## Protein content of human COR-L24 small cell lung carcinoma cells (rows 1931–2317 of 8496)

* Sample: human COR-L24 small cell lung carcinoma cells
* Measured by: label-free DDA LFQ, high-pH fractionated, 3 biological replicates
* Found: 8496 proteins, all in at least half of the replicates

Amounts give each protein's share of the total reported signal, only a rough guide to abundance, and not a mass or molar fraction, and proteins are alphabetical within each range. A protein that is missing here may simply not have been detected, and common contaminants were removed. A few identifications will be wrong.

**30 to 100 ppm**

| symbol | protein |
| --- | --- |
| AAR2 | Protein AAR2 homolog |
| ABCC4 | ATP-binding cassette sub-family C member 4 |
| ABCF2 | ATP-binding cassette sub-family F member 2 |
| ABCF3 | ATP-binding cassette sub-family F member 3 |
| ACBD3 | Golgi resident protein GCP60 |
| ACBD5 | Acyl-CoA-binding domain-containing protein 5 |
| ACE | Angiotensin-converting enzyme |
| ACOT13 | Acyl-coenzyme A thioesterase 13 |
| ACP1 | Low molecular weight phosphotyrosine protein phosphatase |
| ACTR2 | Actin-related protein 2 |
| ADD3 | Gamma-adducin |
| ADIRF | Adipogenesis regulatory factor |
| AGAP3 | Arf-GAP with GTPase, ANK repeat and PH domain-containing protein 3 |
| AHCYL1 | S-adenosylhomocysteine hydrolase-like protein 1 |
| AKAP9 | A-kinase anchor protein 9 |
| ALCAM | CD166 antigen |
| ALDH16A1 | Aldehyde dehydrogenase family 16 member A1 |
| ALKBH5 | RNA demethylase ALKBH5 |
| ANK2 | Ankyrin-2 |
| ANKFY1 | Rabankyrin-5 |
| AP1M1 | AP-1 complex subunit mu-1 |
| APLP1 | Amyloid beta precursor like protein 1 |
| APRT | Adenine phosphoribosyltransferase |
| ARFGAP2 | ADP-ribosylation factor GTPase-activating protein 2 |
| ARFGEF2 | Brefeldin A-inhibited guanine nucleotide-exchange protein 2 |
| ARHGEF1 | Rho guanine nucleotide exchange factor 1 |
| ARMC8 | Armadillo repeat-containing protein 8 |
| ARMT1 | Damage-control phosphatase ARMT1 |
| ATG3 | Ubiquitin-like-conjugating enzyme ATG3 |
| ATP5MF | ATP synthase F(0) complex subunit f, mitochondrial |
| ATP6AP1 | V-type proton ATPase subunit S1 |
| ATP6V1E1 | V-type proton ATPase subunit E 1 |
| ATP9A | Probable phospholipid-transporting ATPase IIA |
| B3GAT3 | Galactosylgalactosylxylosylprotein 3-beta-glucuronosyltransferase 3 |
| BAG2 | BAG family molecular chaperone regulator 2 |
| BAIAP2L1 | BAR/IMD domain-containing adapter protein 2-like 1 |
| BCAP31 | B-cell receptor-associated protein 31 |
| BCKDHB | 2-oxoisovalerate dehydrogenase subunit beta, mitochondrial |
| BIN1 | Myc box-dependent-interacting protein 1 |
| BPNT2 | Golgi-resident adenosine 3',5'-bisphosphate 3'-phosphatase |
| BRD4 | Bromodomain-containing protein 4 |
| C2CD5 | C2 domain-containing protein 5 |
| CA9 | Carbonic anhydrase 9 |
| CAMSAP3 | Calmodulin-regulated spectrin-associated protein 3 |
| CAPNS1 | Calpain small subunit 1 |
| CAPZB | F-actin-capping protein subunit beta |
| CARMIL1 | F-actin-uncapping protein LRRC16A |
| CBL | E3 ubiquitin-protein ligase CBL |
| CBX1 | Chromobox protein homolog 1 |
| CCDC124 | Coiled-coil domain-containing protein 124 |
| CCS | Copper chaperone for superoxide dismutase |
| CD200 | OX-2 membrane glycoprotein |
| CDC27 | Cell division cycle protein 27 homolog |
| CDC42BPB | Serine/threonine-protein kinase MRCK beta |
| CDC73 | Parafibromin |
| CDCA8 | Borealin |
| CDH1 | Cadherin-1 |
| CDH3 | Cadherin-3 |
| CDK11B | Cyclin-dependent kinase 11B |
| CDK12 | Cyclin-dependent kinase 12 |
| CDK5RAP3 | CDK5 regulatory subunit-associated protein 3 |
| CDK6 | Cyclin-dependent kinase 6 |
| CEBPZ | CCAAT/enhancer-binding protein zeta |
| CEP290 | Centrosomal protein of 290 kDa |
| CETN2 | Centrin-2 |
| CHCHD3 | MICOS complex subunit MIC19 |
| CHD3 | Chromodomain-helicase-DNA-binding protein 3 |
| CHORDC1 | Cysteine and histidine-rich domain-containing protein 1 |
| CHUK | Inhibitor of nuclear factor kappa-B kinase subunit alpha |
| CISD2 | CDGSH iron-sulfur domain-containing protein 2 |
| CLDND1 | Claudin domain-containing protein 1 |
| CLPX | ATP-dependent clpX-like chaperone, mitochondrial |
| CNTN2 | Contactin-2 |
| COASY | Bifunctional coenzyme A synthase |
| COG2 | Conserved oligomeric Golgi complex subunit 2 |
| COLGALT1 | Procollagen galactosyltransferase 1 |
| COMMD9 | COMM domain-containing protein 9 |
| COX5B | Cytochrome c oxidase subunit 5B, mitochondrial |
| COX7A2 | Cytochrome c oxidase subunit 7A2, mitochondrial |
| CPE | Carboxypeptidase E |
| CRABP2 | Cellular retinoic acid-binding protein 2 |
| CROCC | Rootletin |
| CSK | Tyrosine-protein kinase CSK |
| CSNK2A2 | Casein kinase II subunit alpha' |
| CSNK2B | Casein kinase II subunit beta |
| CTBP1 | C-terminal-binding protein 1 |
| CUTA | Protein CutA |
| CXCR4 | C-X-C chemokine receptor type 4 |
| CYC1 | Cytochrome c1, heme protein, mitochondrial |
| CZIB | CXXC motif containing zinc binding protein |
| DACH1 | Dachshund homolog 1 |
| DBT | Lipoamide acyltransferase component of branched-chain alpha-keto acid dehydrogenase complex, mitochondrial |
| DCAF7 | DDB1- and CUL4-associated factor 7 |
| DCBLD2 | Discoidin, CUB and LCCL domain-containing protein 2 |
| DCPS | m7GpppX diphosphatase |
| DCXR | L-xylulose reductase |
| DDX47 | Probable ATP-dependent RNA helicase DDX47 |
| DFFA | DNA fragmentation factor subunit alpha |
| DHTKD1 | 2-oxoadipate dehydrogenase complex component E1 |
| DHX57 | Putative ATP-dependent RNA helicase DHX57 |
| DHX8 | ATP-dependent RNA helicase DHX8 |
| DIP2B | Disco-interacting protein 2 homolog B |
| DIS3 | Exosome complex exonuclease RRP44 |
| DLGAP5 | Disks large-associated protein 5 |
| DMXL2 | DmX-like protein 2 |
| DNAJC8 | DnaJ homolog subfamily C member 8 |
| DOCK7 | Dedicator of cytokinesis protein 7 |
| DOP1B | Protein DOP1B |
| DR1 | Protein Dr1 |
| DRG2 | Developmentally-regulated GTP-binding protein 2 |
| DYNC2H1 | Cytoplasmic dynein 2 heavy chain 1 |
| DYNLL1 | Dynein light chain 1, cytoplasmic |
| EIF1AX | Eukaryotic translation initiation factor 1A, X-chromosomal |
| EIF2B2 | Translation initiation factor eIF2B subunit beta |
| EIF2B4 | Translation initiation factor eIF2B subunit delta |
| EIF3H | Eukaryotic translation initiation factor 3 subunit H |
| EIF3J | Eukaryotic translation initiation factor 3 subunit J |
| ELAVL2 | ELAV-like protein 2 |
| ELOC | Elongin-C |
| ELP2 | Elongator complex protein 2 |
| ENO3 | Beta-enolase |
| EP400 | E1A-binding protein p400 |
| EPCAM | Epithelial cell adhesion molecule |
| EPHX2 | Bifunctional epoxide hydrolase 2 |
| EPM2AIP1 | EPM2A-interacting protein 1 |
| EPS15 | Epidermal growth factor receptor substrate 15 |
| ERLEC1 | Endoplasmic reticulum lectin 1 |
| ESPNL | Espin-like protein |
| EXOC2 | Exocyst complex component 2 |
| EXOC4 | Exocyst complex component 4 |
| EXOC5 | Exocyst complex component 5 |
| EXOC7 | Exocyst complex component 7 |
| FIBP | Acidic fibroblast growth factor intracellular-binding protein |
| FKBP15 | FK506-binding protein 15 |
| FKBP5 | Peptidyl-prolyl cis-trans isomerase FKBP5 |
| FLAD1 | FAD synthase |
| FREM2 | FRAS1-related extracellular matrix protein 2 |
| FTL | Ferritin light chain |
| FUBP3 | Far upstream element-binding protein 3 |
| FXYD6 | FXYD domain-containing ion transport regulator 6 |
| GAA | Lysosomal alpha-glucosidase |
| GAPVD1 | GTPase-activating protein and VPS9 domain-containing protein 1 |
| GBA1 | Lysosomal acid glucosylceramidase |
| GBE1 | 1,4-alpha-glucan-branching enzyme |
| GCDH | Glutaryl-CoA dehydrogenase, mitochondrial |
| GFY | Golgi-associated olfactory signaling regulator |
| GJC1 | Gap junction gamma-1 protein |
| GLCE | D-glucuronyl C5-epimerase |
| GLS | Glutaminase kidney isoform, mitochondrial |
| GLTP | Glycolipid transfer protein |
| GLYR1 | Cytokine-like nuclear factor N-PAC |
| GNA13 | Guanine nucleotide-binding protein subunit alpha-13 |
| GNE | Bifunctional UDP-N-acetylglucosamine 2-epimerase/N-acetylmannosamine kinase |
| GNS | N-acetylglucosamine-6-sulfatase |
| GOLGA7 | Golgin subfamily A member 7 |
| GPKOW | G-patch domain and KOW motifs-containing protein |
| GRN | Progranulin |
| GSK3A | Glycogen synthase kinase-3 alpha |
| GSTT2B/GSTT2 | Glutathione S-transferase theta-2B |
| GTF2F2 | General transcription factor IIF subunit 2 |
| GTF3C4 | General transcription factor 3C polypeptide 4 |
| GUK1 | Guanylate kinase |
| H1-3 | Histone H1.3 |
| H2AX | Histone H2AX |
| HDGFL2 | Hepatoma-derived growth factor-related protein 2 |
| HERC2 | E3 ubiquitin-protein ligase HERC2 |
| HMBS | Porphobilinogen deaminase |
| HNRNPH2 | Heterogeneous nuclear ribonucleoprotein H2 |
| HNRNPLL | Heterogeneous nuclear ribonucleoprotein L-like |
| HRAS | GTPase HRas |
| HS1BP3 | HCLS1-binding protein 3 |
| HSD17B7 | 3-keto-steroid reductase/17-beta-hydroxysteroid dehydrogenase 7 |
| HTATSF1 | 17S U2 SnRNP complex component HTATSF1 |
| HYCC1 | Hyccin |
| HYPK | Huntingtin-interacting protein K |
| IFT25 | Intraflagellar transport protein 25 homolog |
| IFT27 | Intraflagellar transport protein 27 homolog |
| INPPL1 | Phosphatidylinositol 3,4,5-trisphosphate 5-phosphatase 2 |
| INTS14 | Integrator complex subunit 14 |
| INTS2 | Integrator complex subunit 2 |
| IRF2BP2 | Interferon regulatory factor 2-binding protein 2 |
| ITCH | E3 ubiquitin-protein ligase Itchy homolog |
| ITGAV | Integrin alpha-V |
| JAK1 | Tyrosine-protein kinase JAK1 |
| KCTD12 | BTB/POZ domain-containing protein KCTD12 |
| KIF23 | Kinesin-like protein KIF23 |
| KIF2A | Kinesin-like protein KIF2A |
| KIFBP | KIF-binding protein |
| LACTB2 | Endoribonuclease LACTB2 |
| LAMC1 | Laminin subunit gamma-1 |
| LEMD2 | LEM domain-containing protein 2 |
| LRP11 | Low-density lipoprotein receptor-related protein 11 |
| LSR | Lipolysis-stimulated lipoprotein receptor |
| LZIC | Protein LZIC |
| M6PR | Cation-dependent mannose-6-phosphate receptor |
| MAPT | Microtubule-associated protein tau |
| MAVS | Mitochondrial antiviral-signaling protein |
| MELTF | Melanotransferrin |
| MESD | LRP chaperone MESD |
| METTL3 | N(6)-adenosine-methyltransferase catalytic subunit METTL3 |
| MEX3A | RNA-binding protein MEX3A |
| MFGE8 | Lactadherin |
| MFN1 | Mitofusin-1 |
| MOB1A | MOB kinase activator 1A |
| MON2 | Protein MON2 homolog |
| MPPED2 | Metallophosphoesterase MPPED2 |
| MRPL11 | Large ribosomal subunit protein uL11m |
| MRPL15 | Large ribosomal subunit protein uL15m |
| MRPS27 | Small ribosomal subunit protein mS27 |
| MTAP | S-methyl-5'-thioadenosine phosphorylase |
| MTX1 | Metaxin-1 |
| MYO1D | Unconventional myosin-Id |
| NAA50 | N-alpha-acetyltransferase 50 |
| NAPG | Gamma-soluble NSF attachment protein |
| NAPRT | Nicotinate phosphoribosyltransferase |
| NBAS | NBAS subunit of NRZ tethering complex |
| NCOA4 | Nuclear receptor coactivator 4 |
| NDC80 | Kinetochore protein NDC80 homolog |
| NDRG1 | Protein NDRG1 |
| NDUFA13 | NADH dehydrogenase [ubiquinone] 1 alpha subcomplex subunit 13 |
| NDUFV2 | NADH dehydrogenase [ubiquinone] flavoprotein 2, mitochondrial |
| NEB | Nebulin |
| NES | Nestin |
| NIFK | MKI67 FHA domain-interacting nucleolar phosphoprotein |
| NOC3L | Nucleolar complex protein 3 homolog |
| NOL10 | Nucleolar protein 10 |
| NOLC1 | Nucleolar and coiled-body phosphoprotein 1 |
| NOP2 | 28S rRNA (cytosine(4447)-C(5))-methyltransferase |
| NRBP1 | Nuclear receptor-binding protein |
| NRXN3 | Neurexin-3 |
| NUDT3 | Diphosphoinositol polyphosphate phosphohydrolase 1 |
| NUFIP2 | FMR1-interacting protein NUFIP2 |
| NUP188 | Nucleoporin NUP188 |
| NUP43 | Nucleoporin Nup43 |
| NUP50 | Nuclear pore complex protein Nup50 |
| NUP88 | Nuclear pore complex protein Nup88 |
| NXN | Nucleoredoxin |
| OGFR | Opioid growth factor receptor |
| OPTN | Optineurin |
| PALLD | Palladin |
| PALS2 | Protein PALS2 |
| PAPSS1 | Bifunctional 3'-phosphoadenosine 5'-phosphosulfate synthase 1 |
| PARD3 | Partitioning defective 3 homolog |
| PCNP | PEST proteolytic signal-containing nuclear protein |
| PCYOX1L | Prenylcysteine oxidase 1-like |
| PDE6D | Retinal rod rhodopsin-sensitive cGMP 3',5'-cyclic phosphodiesterase subunit delta |
| PEA15 | Astrocytic phosphoprotein PEA-15 |
| PEX5L | PEX5-related protein |
| PGAM5 | Serine/threonine-protein phosphatase PGAM5, mitochondrial |
| PGRMC2 | Membrane-associated progesterone receptor component 2 |
| PHC2 | Polyhomeotic-like protein 2 |
| PIGT | GPI-anchor transamidase component PIGT |
| PIP4K2C | Phosphatidylinositol 5-phosphate 4-kinase type-2 gamma |
| PLCB3 | 1-phosphatidylinositol 4,5-bisphosphate phosphodiesterase beta-3 |
| PLIN2 | Perilipin-2 |
| PLXNA1 | Plexin-A1 |
| PNKP | Bifunctional polynucleotide phosphatase/kinase |
| POGLUT1 | Protein O-glucosyltransferase 1 |
| POGLUT3 | Protein O-glucosyltransferase 3 |
| POGZ | Pogo transposable element with ZNF domain |
| POLE | DNA polymerase epsilon catalytic subunit A |
| POLR1A | DNA-directed RNA polymerase I subunit RPA1 |
| POLR2E | DNA-directed RNA polymerases I, II, and III subunit RPABC1 |
| POLR2H | DNA-directed RNA polymerases I, II, and III subunit RPABC3 |
| POP1 | Ribonucleases P/MRP protein subunit POP1 |
| PPA2 | Inorganic pyrophosphatase 2, mitochondrial |
| PPAT | Amidophosphoribosyltransferase |
| PPID | Peptidyl-prolyl cis-trans isomerase D |
| PPP1R17 | Protein phosphatase 1 regulatory subunit 17 |
| PPP1R21 | Protein phosphatase 1 regulatory subunit 21 |
| PREX1 | Phosphatidylinositol 3,4,5-trisphosphate-dependent Rac exchanger 1 protein |
| PRIM1 | DNA primase small subunit |
| PRKAA1 | 5'-AMP-activated protein kinase catalytic subunit alpha-1 |
| PRUNE1 | Exopolyphosphatase PRUNE1 |
| PSMD10 | 26S proteasome non-ATPase regulatory subunit 10 |
| PTCD3 | Small ribosomal subunit protein mS39 |
| PTPN1 | Tyrosine-protein phosphatase non-receptor type 1 |
| PTPN23 | Tyrosine-protein phosphatase non-receptor type 23 |
| PTPRA | Receptor-type tyrosine-protein phosphatase alpha |
| PTRHD1 | Putative peptidyl-tRNA hydrolase PTRHD1 |
| PWP2 | Periodic tryptophan protein 2 homolog |
| PYCR2 | Pyrroline-5-carboxylate reductase 2 |
| PYM1 | Partner of Y14 and mago |
| RAB11FIP1 | Rab11 family-interacting protein 1 |
| RAB23 | Ras-related protein Rab-23 |
| RAB39A | Ras-related protein Rab-39A |
| RAB5A | Ras-related protein Rab-5A |
| RAB8A | Ras-related protein Rab-8A |
| RAE1 | mRNA export factor RAE1 |
| RANBP9 | Ran-binding protein 9 |
| RBM15 | RNA-binding protein 15 |
| RBM42 | RNA-binding protein 42 |
| RDH11 | Retinol dehydrogenase 11 |
| RFC1 | Replication factor C subunit 1 |
| RFX1 | MHC class II regulatory factor RFX1 |
| RHEB | GTP-binding protein Rheb |
| RHOT1 | Mitochondrial Rho GTPase 1 |
| RIMS3 | Regulating synaptic membrane exocytosis protein 3 |
| RING1 | E3 ubiquitin-protein ligase RING1 |
| RIOX1 | Ribosomal oxygenase 1 |
| RLF | Zinc finger protein Rlf |
| RNF130 | E3 ubiquitin-protein ligase RNF130 |
| RNPS1 | RNA-binding protein with serine-rich domain 1 |
| RPL21 | Large ribosomal subunit protein eL21 |
| RPRD1A | Regulation of nuclear pre-mRNA domain-containing protein 1A |
| SAFB | Scaffold attachment factor B1 |
| SATB1 | DNA-binding protein SATB1 |
| SATB2 | DNA-binding protein SATB2 |
| SBNO1 | Protein strawberry notch homolog 1 |
| SCYL1 | N-terminal kinase-like protein |
| SEC16A | Protein transport protein Sec16A |
| SEC23IP | SEC23-interacting protein |
| SEMA5A | Semaphorin-5A |
| SGPL1 | Sphingosine-1-phosphate lyase 1 |
| SLC30A1 | Proton-coupled zinc antiporter SLC30A1 |
| SLC4A2 | Anion exchange protein 2 |
| SLIRP | SRA stem-loop-interacting RNA-binding protein, mitochondrial |
| SMC6 | Structural maintenance of chromosomes protein 6 |
| SMNDC1 | Survival of motor neuron-related-splicing factor 30 |
| SMPD4 | Sphingomyelin phosphodiesterase 4 |
| SNX1 | Sorting nexin-1 |
| SNX17 | Sorting nexin-17 |
| SORD | Sorbitol dehydrogenase |
| SPC25 | Kinetochore protein Spc25 |
| SPCS2 | Signal peptidase complex subunit 2 |
| SPTBN4 | Spectrin beta chain, non-erythrocytic 4 |
| SRC | Proto-oncogene tyrosine-protein kinase Src |
| ST3GAL5 | Lactosylceramide alpha-2,3-sialyltransferase |
| ST8SIA3 | Alpha-N-acetylneuraminate alpha-2,8-sialyltransferase ST8SIA3 |
| STARD10 | START domain-containing protein 10 |
| STK3 | Serine/threonine-protein kinase 3 |
| STK38 | Serine/threonine-protein kinase 38 |
| STK4 | Serine/threonine-protein kinase 4 |
| STX16 | Syntaxin-16 |
| SUPV3L1 | ATP-dependent RNA helicase SUPV3L1, mitochondrial |
| SWAP70 | Switch-associated protein 70 |
| SYT1 | Synaptotagmin-1 |
| SYT11 | Synaptotagmin-11 |
| TBCE | Tubulin-specific chaperone E |
| TBPL1 | TATA box-binding protein-like 1 |
| TBRG4 | FAST kinase domain-containing protein 4 |
| TFIP11 | Tuftelin-interacting protein 11 |
| TGOLN2 | Trans-Golgi network integral membrane protein 2 |
| THEM6 | Protein THEM6 |
| TM9SF1 | Transmembrane 9 superfamily member 1 |
| TMX2 | Thioredoxin-related transmembrane protein 2 |
| TMX3 | Protein disulfide-isomerase TMX3 |
| TNIK | TRAF2 and NCK-interacting protein kinase |
| TNPO3 | Transportin-3 |
| TOM1 | Target of Myb1 membrane trafficking protein |
| TOM1L2 | TOM1-like protein 2 |
| TRA2A | Transformer-2 protein homolog alpha |
| TRAPPC3 | Trafficking protein particle complex subunit 3 |
| TRIM33 | E3 ubiquitin-protein ligase TRIM33 |
| TRIM36 | E3 ubiquitin-protein ligase TRIM36 |
| TRIO | Triple functional domain protein |
| TRMT112 | Multifunctional methyltransferase subunit TRM112-like protein |
| TSPAN14 | Tetraspanin-14 |
| TSPAN15 | Tetraspanin-15 |
| TTC1 | Tetratricopeptide repeat protein 1 |
| TUBGCP2 | Gamma-tubulin complex component 2 |
| TWF1 | Twinfilin-1 |
| TXNDC9 | Thioredoxin domain-containing protein 9 |
| UAP1 | UDP-N-acetylhexosamine pyrophosphorylase |
| UBE2D3 | Ubiquitin-conjugating enzyme E2 D3 |
| UBE2Q1 | Ubiquitin-conjugating enzyme E2 Q1 |
| UCHL5 | Ubiquitin carboxyl-terminal hydrolase isozyme L5 |
| UGDH | UDP-glucose 6-dehydrogenase |
| UHRF1 | E3 ubiquitin-protein ligase UHRF1 |
| USP47 | Ubiquitin carboxyl-terminal hydrolase 47 |
| VGF | Neurosecretory protein VGF |
| VPS13A | Intermembrane lipid transfer protein VPS13A |
| VPS26A | Vacuolar protein sorting-associated protein 26A |
| VPS51 | Vacuolar protein sorting-associated protein 51 homolog |
| VPS52 | Vacuolar protein sorting-associated protein 52 homolog |
| VRK1 | Serine/threonine-protein kinase VRK1 |
| WAC | WW domain-containing adapter protein with coiled-coil |
| WASL | Actin nucleation-promoting factor WASL |
| WDR11 | WD repeat-containing protein 11 |
| WDR36 | WD repeat-containing protein 36 |
| WDR5 | WD repeat-containing protein 5 |
| WIPI2 | WD repeat domain phosphoinositide-interacting protein 2 |
| ZBTB40 | Zinc finger and BTB domain-containing protein 40 |
| ZDHHC13 | Palmitoyltransferase ZDHHC13 |
| ZNF512 | Zinc finger protein 512 |
| ZPR1 | Zinc finger protein ZPR1 |
| ZWILCH | Protein zwilch homolog |